Plasmodium berghei PBANKA_0703900 (receptor for activated c kinase, putative)

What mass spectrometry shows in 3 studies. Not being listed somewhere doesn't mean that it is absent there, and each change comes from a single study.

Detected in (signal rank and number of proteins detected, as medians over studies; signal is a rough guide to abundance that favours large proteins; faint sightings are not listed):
- zygotes — rank 34 of 1200 (1 study)
- schizonts — rank 660 of 1800 (1 study)
- salivary gland (Anopheles gambiae with Plasmodium berghei) — rank 1300 of 3000 (1 study)

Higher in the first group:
- salivary glands of adult female Anopheles gambiae mosquitoes; Plasmodium berghei infection vs uninfected: quantified only in P. berghei infected (n=3)